## Proteome changes in human A549 lung adenocarcinoma cells after 72 h of bleomycin [1-216 of 865]

A549 cells come from a human lung adenocarcinoma and are widely used as a model of alveolar type II epithelium. Bleomycin is an anticancer glycopeptide that binds iron and generates radicals that break DNA strands, and it is known to cause lung injury and fibrosis in patients and animal models. Here the cells were exposed to 60 µg/mL bleomycin for 72 h and compared with cells kept in 0.1% DMSO over the same period.

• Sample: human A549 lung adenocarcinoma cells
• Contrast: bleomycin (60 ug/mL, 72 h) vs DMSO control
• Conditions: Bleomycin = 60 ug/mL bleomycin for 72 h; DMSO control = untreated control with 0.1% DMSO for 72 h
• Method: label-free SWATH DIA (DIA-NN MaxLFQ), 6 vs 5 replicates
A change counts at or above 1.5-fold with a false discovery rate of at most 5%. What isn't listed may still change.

Of 6420 proteins compared, 370 were higher and 495 lower in “Bleomycin” than in “DMSO control”.

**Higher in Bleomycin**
Gene name	Protein id	Description	Fold	Consistent replicates	q
SPATA18	Q8TC71	Mitochondria-eating protein	5.3×	6/6	2e-08
SERPINE1	P05121	Plasminogen activator inhibitor 1	5.1×	6/6	8e-11
ISG15	P05161	Ubiquitin-like protein ISG15	5×	6/6	1e-07
LCN2	P80188	Neutrophil gelatinase-associated lipocalin	4.7×	6/6	9e-07
TP53I3	Q53FA7	Quinone oxidoreductase PIG3	4.2×	6/6	6e-12
DGKA	P23743	Diacylglycerol kinase alpha	4.1×	6/6	7e-11
FAS	P25445	Tumor necrosis factor receptor superfamily member 6	3.9×	6/6	6e-10
PHLDA3	Q9Y5J5	Pleckstrin homology-like domain family A member 3	3.6×	6/6	1e-09
ZFAND6	Q6FIF0	AN1-type zinc finger protein 6	3.5×	6/6	4e-12
SERPINE2	P07093	Glia-derived nexin	3.4×	6/6	4e-10
CD82	P27701	CD82 antigen	3.3×	6/6	2e-06
SESN2	P58004	Sestrin-2	3.2×	3/3	0.0002
EREG	O14944	Proepiregulin	3.2×	6/6	6e-09
DPYSL4	O14531	Dihydropyrimidinase-related protein 4	3.1×	6/6	1e-08
ANXA8L1	Q5VT79	Annexin A8-like protein 1	3.1×	6/6	8e-11
NADSYN1	Q6IA69	Glutamine-dependent NAD(+) synthetase	3×	6/6	2e-11
CCND3	P30281	G1/S-specific cyclin-D3	2.9×	6/6	4e-10
FBXO2	Q9UK22	F-box only protein 2	2.9×	6/6	1e-10
STOM	P27105	Stomatin	2.9×	6/6	9e-10
TM7SF2	O76062	Delta(14)-sterol reductase TM7SF2	2.9×	6/6	1e-06
IFI16	Q16666	Gamma-interferon-inducible protein 16	2.9×	6/6	2e-08
IFIT1	P09914	Antiviral innate immune response effector IFIT1	2.9×	6/6	1e-05
CTSS	P25774	Cathepsin S	2.9×	6/6	2e-09
CEACAM1	P13688	Cell adhesion molecule CEACAM1	2.8×	6/6	5e-09
FBXO22	Q8NEZ5	F-box only protein 22	2.8×	6/6	1e-11
EPS8L2	Q9H6S3	Epidermal growth factor receptor kinase substrate 8-like protein 2	2.8×	6/6	4e-10
PGK2	P07205	Phosphoglycerate kinase 2	2.8×	6/6	1e-10
DDB2	Q92466	DNA damage-binding protein 2	2.7×	6/6	5e-11
ABCA12	Q86UK0	Glucosylceramide transporter ABCA12	2.7×	6/6	0.003
TP53	P04637	Cellular tumor antigen p53	2.7×	6/6	0.0002
BRD7	Q9NPI1	Bromodomain-containing protein 7	2.7×	6/6	6e-10
STON2	Q8WXE9	Stonin-2	2.6×	6/6	0.002
HSPB8	Q9UJY1	Heat shock protein beta-8	2.6×	6/6	6e-06
QPRT	Q15274	Nicotinate-nucleotide pyrophosphorylase [carboxylating]	2.6×	6/6	1e-08
RRM2B	Q7LG56	Ribonucleoside-diphosphate reductase subunit M2 B	2.6×	6/6	8e-09
SYNPO	Q8N3V7	Synaptopodin	2.6×	6/6	2e-09
ANK1	P16157	Ankyrin-1	2.6×	6/6	3e-08
GALNT5	Q7Z7M9	Polypeptide N-acetylgalactosaminyltransferase 5	2.5×	6/6	4e-06
CES2	O00748	Cocaine esterase	2.5×	6/6	1e-05
CMBL	Q96DG6	Carboxymethylenebutenolidase homolog	2.5×	6/6	5e-11
TMC7	Q7Z402	Transmembrane channel-like protein 7	2.5×	6/6	0.004
RFTN1	Q14699	Raftlin	2.5×	6/6	2e-07
TGFB2	P61812	Transforming growth factor beta-2 proprotein	2.5×	6/6	1e-05
AK1	P00568	Adenylate kinase isoenzyme 1	2.5×	6/6	6e-09
TRIM3	O75382	Tripartite motif-containing protein 3	2.4×	6/6	6e-10
COL7A1	Q02388	Collagen alpha-1(VII) chain	2.4×	6/6	2e-08
SEMA3B	Q13214	Semaphorin-3B	2.4×	6/6	6e-08
MAPRE3	Q9UPY8	Microtubule-associated protein RP/EB family member 3	2.3×	6/6	2e-09
LGALS3BP	Q08380	Galectin-3-binding protein	2.3×	6/6	2e-10
SMPD1	P17405	Sphingomyelin phosphodiesterase	2.3×	6/6	3e-06
TM7SF3	Q9NS93	Transmembrane 7 superfamily member 3	2.3×	6/6	8e-08
MFGE8	Q08431	Lactadherin	2.3×	6/6	9e-08
SMPDL3B	Q92485	Acid sphingomyelinase-like phosphodiesterase 3b	2.3×	6/6	6e-09
CD68	P34810	Macrosialin	2.3×	6/6	0.002
TCIRG1	Q13488	V-type proton ATPase 116 kDa subunit a 3	2.3×	6/6	2e-07
NUAK2	Q9H093	NUAK family SNF1-like kinase 2	2.2×	6/6	0.0004
GSN	P06396	Gelsolin	2.2×	6/6	3e-09
CLN8	Q9UBY8	Protein CLN8	2.2×	6/6	4e-06
S100A10	P60903	Protein S100-A10	2.2×	6/6	5e-06
BMP1	P13497	Bone morphogenetic protein 1	2.2×	6/6	6e-05
GM2A	P17900	Ganglioside GM2 activator	2.2×	6/6	2e-07
APOBEC3C	Q9NRW3	DNA dC->dU-editing enzyme APOBEC-3C	2.2×	6/6	5e-06
CROT	Q9UKG9	Peroxisomal carnitine O-octanoyltransferase	2.2×	6/6	4e-07
CCNE1	P24864	G1/S-specific cyclin-E1	2.2×	6/6	0.0002
SYNGR3	O43761	Synaptogyrin-3	2.2×	6/6	9e-06
IDUA	P35475	Alpha-L-iduronidase	2.2×	6/6	1e-07
ASS1	P00966	Argininosuccinate synthase	2.1×	6/6	7e-10
TANGO2	Q6ICL3	Transport and Golgi organization protein 2 homolog	2.1×	6/6	6e-08
RGS20	O76081	Regulator of G-protein signaling 20	2.1×	6/6	1e-05
TMEM68	Q96MH6	DGAT1/2-independent enzyme synthesizing storage lipids	2.1×	6/6	4e-07
PLD3	Q8IV08	5'-3' exonuclease PLD3	2.1×	6/6	4e-08
SIAE	Q9HAT2	Sialate O-acetylesterase	2.1×	6/6	1e-08
RHOQ	P17081	Rho-related GTP-binding protein RhoQ	2.1×	5/5	0.007
HSD17B14	Q9BPX1	L-fucose dehydrogenase	2.1×	6/6	5e-06
CRYBG2	Q8N1P7	Beta/gamma crystallin domain-containing protein 2	2.1×	6/6	8e-07
GPC1	P35052	Glypican-1	2.1×	6/6	1e-09
EIF4A2	Q14240	Eukaryotic initiation factor 4A-II	2.1×	6/6	6e-09
SYNC	Q9H7C4	Syncoilin	2.1×	6/6	0.0006
SLC27A1	Q6PCB7	Long-chain fatty acid transport protein 1	2.1×	6/6	9e-07
GAA	P10253	Lysosomal alpha-glucosidase	2.1×	6/6	2e-10
EML2	O95834	Echinoderm microtubule-associated protein-like 2	2×	6/6	4e-10
STRA6	Q9BX79	Receptor for retinol uptake STRA6	2×	6/6	2e-09
RAP2B	P61225	Ras-related protein Rap-2b	2×	6/6	2e-08
NUDT18	Q6ZVK8	8-oxo-dGDP phosphatase NUDT18	2×	6/6	3e-08
MAN2B1	O00754	Lysosomal alpha-mannosidase	2×	6/6	1e-09
IGFBP5	P24593	Insulin-like growth factor-binding protein 5	2×	6/6	2e-09
ACY1	Q03154	Aminoacylase-1	2×	6/6	4e-10
CDH17	Q12864	Cadherin-17	2×	6/6	3e-09
NTPCR	Q9BSD7	Cancer-related nucleoside-triphosphatase	2×	6/6	2e-09
FUCA1	P04066	Tissue alpha-L-fucosidase	2×	6/6	3e-08
CMAS	Q8NFW8	N-acylneuraminate cytidylyltransferase	2×	6/6	1e-09
ACYP2	P14621	Acylphosphatase-2	2×	6/6	3e-08
OCIAD2	Q56VL3	OCIA domain-containing protein 2	2×	6/6	4e-09
S100A11	P31949	Protein S100-A11	2×	6/6	0.0004
TPCN1	Q9ULQ1	Two pore channel protein 1	2×	6/6	8e-09

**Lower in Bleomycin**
Gene	Protein id	Description	Fold	Consistent replicates	q
GINS3	Q9BRX5	DNA replication complex GINS protein PSF3	13×	6/6	2e-08
MCM7	P33993	DNA replication licensing factor MCM7	7.7×	6/6	2e-12
MKI67	P46013	Proliferation marker protein Ki-67	7.6×	6/6	5e-10
MCM4	P33991	DNA replication licensing factor MCM4	7.4×	6/6	2e-13
TOP2A	P11388	DNA topoisomerase 2-alpha	7.3×	6/6	9e-13
MCM6	Q14566	DNA replication licensing factor MCM6	7×	6/6	2e-12
CDK1	P06493	Cyclin-dependent kinase 1	6.8×	6/6	5e-11
MCM2	P49736	DNA replication licensing factor MCM2	6.6×	6/6	6e-12
KIF2C	Q99661	Kinesin-like protein KIF2C	6.3×	2/2	0.0004
MCM3	P25205	DNA replication licensing factor MCM3	6.3×	6/6	1e-12
RACGAP1	Q9H0H5	Rac GTPase-activating protein 1	5.7×	4/4	1e-08
GINS4	Q9BRT9	DNA replication complex GINS protein SLD5	5.4×	2/2	0.0003
CA9	Q16790	Carbonic anhydrase 9	5.3×	6/6	5e-11
MT-CO2	P00403	Cytochrome c oxidase subunit 2	5.1×	6/6	7e-05
NDRG1	Q92597	Protein NDRG1	4.9×	6/6	2e-06
TONSL	Q96HA7	Tonsoku-like protein	4.7×	2/2	0.007
NCAPD2	Q15021	Condensin complex subunit 1	4.5×	6/6	4e-11
POLA2	Q14181	DNA polymerase alpha subunit B	4.2×	6/6	4e-08
NCAPH	Q15003	Condensin complex subunit 2	4.1×	6/6	4e-09
PRIM2	P49643	DNA primase large subunit	4×	6/6	9e-05
ALKBH2	Q6NS38	DNA oxidative demethylase ALKBH2	3.9×	6/6	7e-07
GAGE1	P0DTW1	G antigen 1	3.7×	2/2	0.02
NDUFA4	O00483	Cytochrome c oxidase subunit NDUFA4	3.7×	6/6	8e-08
KIF4A	O95239	Chromosome-associated kinesin KIF4A	3.6×	5/5	0.002
H1-10	Q92522	Histone H1.10	3.6×	6/6	1e-10
CHAF1B	Q13112	Chromatin assembly factor 1 subunit B	3.6×	2/2	1e-05
SMC2	O95347	Structural maintenance of chromosomes protein 2	3.5×	6/6	6e-12
WDHD1	O75717	WD repeat and HMG-box DNA-binding protein 1	3.4×	6/6	3e-08
DNMT1	P26358	DNA (cytosine-5)-methyltransferase 1	3.3×	6/6	3e-11
PBK	Q96KB5	Lymphokine-activated killer T-cell-originated protein kinase	3.2×	6/6	0.0002
NCAPG	Q9BPX3	Condensin complex subunit 3	3.2×	6/6	6e-10
FCAR	P24071	Immunoglobulin alpha Fc receptor	3.2×	6/6	3e-11
PRIM1	P49642	DNA primase small subunit	3.2×	6/6	7e-07
FANCI	Q9NVI1	Fanconi anemia group I protein	3.1×	6/6	7e-05
KIF22	Q14807	Kinesin-like protein KIF22	3.1×	2/2	0.04
MAD2L1	Q13257	Mitotic spindle assembly checkpoint protein MAD2A	3×	6/6	2e-08
CCL2	P13500	C-C motif chemokine 2	3×	6/6	1e-05
SMC4	Q9NTJ3	Structural maintenance of chromosomes protein 4	3×	6/6	2e-10
POLA1	P09884	DNA polymerase alpha catalytic subunit	3×	6/6	6e-07
HELLS	Q9NRZ9	Lymphoid-specific helicase	2.9×	3/3	4e-05
NR4A1	P22736	Nuclear receptor subfamily 4immunitygroup A member 1	2.8×	6/6	0.0002
KIF11	P52732	Kinesin-like protein KIF11	2.8×	3/3	0.001
RAD51C	O43502	DNA repair protein RAD51 homolog 3	2.8×	5/5	1e-05
NTHL1	P78549	Endonuclease III-like protein 1	2.8×	6/6	4e-09
FANCD2	Q9BXW9	Fanconi anemia group D2 protein	2.8×	3/3	0.01
ORC1	Q13415	Origin recognition complex subunit 1	2.8×	2/2	0.006
RNASEH2B	Q5TBB1	Ribonuclease H2 subunit B	2.7×	6/6	1e-08
ERCC6L	Q2NKX8	DNA excision repair protein ERCC-6-like	2.7×	6/6	5e-07
SPC24	Q8NBT2	Kinetochore protein Spc24	2.7×	2/2	1e-05
POLD1	P28340	DNA polymerase delta catalytic subunit	2.7×	6/6	3e-11
IGFBP1	P08833	Insulin-like growth factor-binding protein 1	2.7×	4/4	2e-06
CGREF1	Q99674	Cell growth regulator with EF hand domain protein 1	2.7×	2/2	0.003
UHRF1	Q96T88	E3 ubiquitin-protein ligase UHRF1	2.7×	6/6	2e-08
CDK6	Q00534	Cyclin-dependent kinase 6	2.6×	6/6	3e-09
PEG10	Q86TG7	Retrotransposon-derived protein PEG10	2.6×	3/3	0.0002
POLD2	P49005	DNA polymerase delta subunit 2	2.6×	6/6	5e-10
CIP2A	Q8TCG1	Protein CIP2A	2.6×	6/6	9e-07
KIF14	Q15058	Kinesin-like protein KIF14	2.6×	2/2	0.004
FEN1	P39748	Flap endonuclease 1	2.6×	6/6	4e-10
ANKRD10	Q9NXR5	Ankyrin repeat domain-containing protein 10	2.6×	6/6	2e-06
H1-4	P10412	Histone H1.4	2.5×	6/6	7e-08
WDR62	O43379	WD repeat-containing protein 62	2.5×	4/4	7e-05
UBR7	Q8N806	Putative E3 ubiquitin-protein ligase UBR7	2.5×	6/6	4e-08
AURKA	O14965	Aurora kinase A	2.5×	4/4	0.004
POLD3	Q15054	DNA polymerase delta subunit 3	2.5×	6/6	5e-08
NSL1	Q96IY1	Kinetochore-associated protein NSL1 homolog	2.5×	6/6	3e-08
VRK1	Q99986	Serine/threonine-protein kinase VRK1	2.5×	6/6	1e-09
MSH6	P52701	DNA mismatch repair protein Msh6	2.4×	6/6	2e-10
TIMELESS	Q9UNS1	Protein timeless homolog	2.4×	5/5	4e-07
SCD	O00767	Stearoyl-CoA desaturase	2.4×	6/6	3e-07
ANP32E	Q9BTT0	Acidic leucine-rich nuclear phosphoprotein 32 family member E	2.4×	6/6	5e-07
RNASEH2C	Q8TDP1	Ribonuclease H2 subunit C	2.4×	6/6	1e-07
HAUS2	Q9NVX0	HAUS augmin-like complex subunit 2	2.4×	6/6	9e-06
IRS2	Q9Y4H2	Insulin receptor substrate 2	2.4×	6/6	1e-09
CTDSPL2	Q05D32	CTD small phosphatase-like protein 2	2.3×	4/4	6e-06
PARP2	Q9UGN5	Poly [ADP-ribose] polymerase 2	2.3×	4/4	8e-06
NUDT1	P36639	Oxidized purine nucleoside triphosphate hydrolase	2.3×	6/6	5e-08
NASP	P49321	Nuclear autoantigenic sperm protein	2.3×	6/6	1e-09
FOXC1	Q12948	Forkhead box protein C1	2.3×	5/5	0.002
HAT1	O14929	Histone acetyltransferase type B catalytic subunit	2.3×	6/6	1e-10
MARCKSL1	P49006	MARCKS-related protein	2.3×	6/6	0.0004
SAAL1	Q96ER3	Protein SAAL1	2.3×	6/6	1e-07
EZH2	Q15910	Histone-lysine N-methyltransferase EZH2	2.3×	5/5	8e-07
NUMA1	Q14980	Nuclear mitotic apparatus protein 1	2.3×	6/6	1e-10
DNAJC9	Q8WXX5	DnaJ homolog subfamily C member 9	2.3×	6/6	8e-08
AKAP12	Q02952	A-kinase anchor protein 12	2.2×	6/6	1e-10
HNF4A	P41235	Hepatocyte nuclear factor 4-alpha	2.2×	6/6	9e-07
FAM76B	Q5HYJ3	Protein FAM76B	2.2×	6/6	2e-05
PMF1	Q6P1K2	Polyamine-modulated factor 1	2.2×	5/5	0.003
GGH	Q92820	Gamma-glutamyl hydrolase	2.2×	6/6	3e-09
CYP4F8	P98187	Cytochrome P450 4F8	2.2×	6/6	1e-10
LSM4	Q9Y4Z0	U6 snRNA-associated Sm-like protein LSm4	2.2×	5/5	0.006
C1orf174	Q8IYL3	UPF0688 protein C1orf174	2.2×	6/6	9e-08
CBX5	P45973	Chromobox protein homolog 5	2.2×	6/6	5e-07
H2AC21	Q8IUE6	Histone H2A type 2-B	2.2×	6/6	9e-07
MAZ	P56270	Myc-associated zinc finger protein	2.2×	5/5	9e-05

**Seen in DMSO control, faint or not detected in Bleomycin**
Symbol	Accession	Description	Replicates detected
RRM2	P31350	Ribonucleoside-diphosphate reductase subunit M2	5/5
ANG	P03950	Angiogenin	5/5
LGALS2	P05162	Galectin-2	5/5
SPC25	Q9HBM1	Kinetochore protein Spc25	5/5
CCNB1	P14635	G2/mitotic-specific cyclin-B1	5/5
CEP55	Q53EZ4	Centrosomal protein of 55 kDa	5/5
DLGAP5	Q15398	Disks large-associated protein 5	5/5
PLK1	P53350	Serine/threonine-protein kinase PLK1	5/5
SHCBP1	Q8NEM2	SHC SH2 domain-binding protein 1	5/5
ATAD2	Q6PL18	ATPase family AAA domain-containing protein 2	5/5
DIAPH3	Q9NSV4	Protein diaphanous homolog 3	5/5
CCNB2	O95067	G2/mitotic-specific cyclin-B2	5/5
CREBZF	Q9NS37	CREB/ATF bZIP transcription factor	5/5
NUSAP1	Q9BXS6	Nucleolar and spindle-associated protein 1	5/5
TPX2	Q9ULW0	Targeting protein for Xklp2	5/5
NUF2	Q9BZD4	Kinetochore protein Nuf2	5/5
PCSK9	Q8NBP7	Proprotein convertase subtilisin/kexin type 9	5/5
HMMR	O75330	Hyaluronan mediated motility receptor	5/5
ZWINT	O95229	Outer kinetochore KNL1 complex subunit ZWINT	5/5
CDCA2	Q69YH5	Cell division cycle-associated protein 2	5/5
CENPU	Q71F23	Centromere protein U	5/5
CENPF	P49454	Centromere protein F	5/5
INCENP	Q9NQS7	Inner centromere protein	5/5
SKA3	Q8IX90	Spindle and kinetochore-associated protein 3	5/5
SAMD11	Q96NU1	Sterile alpha motif domain-containing protein 11	5/5

Known p53 target genes rise, among them TP53I3, SPATA18, FAS, PHLDA3 and SESN2, while DNA replication and mitosis proteins fall (MCM2, MCM3, MCM4, MCM6, MCM7, GINS3, MKI67, TOP2A, CDK1), and RRM2, PLK1 and cyclin B1 were detected only in control cells. Together these point to DNA-damage-driven cell-cycle arrest, and interferon-inducible proteins such as ISG15, IFIT1 and IFI16 are also up. The lower levels of the hypoxia-responsive proteins CA9 and NDRG1 may partly reflect less crowded, non-proliferating cultures rather than a direct effect of the drug.